# LOC_Os03g55280 aspartate-semialdehyde dehydrogenase in Oryza sativa

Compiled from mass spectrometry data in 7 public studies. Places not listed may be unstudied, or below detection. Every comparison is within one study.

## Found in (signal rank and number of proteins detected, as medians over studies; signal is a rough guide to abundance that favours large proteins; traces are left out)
leaf (Oryza sativa with Magnaporthe oryzae); #420 of 2300 (1 study)
shoot (Oryza sativa with Rhizoctonia solani); #760 of 4300 (1 study)
leaf; #890 of 4500 (4 studies, 490 to 1200)
shoot; #1100 of 4300 (1 study)
seedling; #1200 of 4200 (1 study)
anther; #1200 of 2000 (1 study)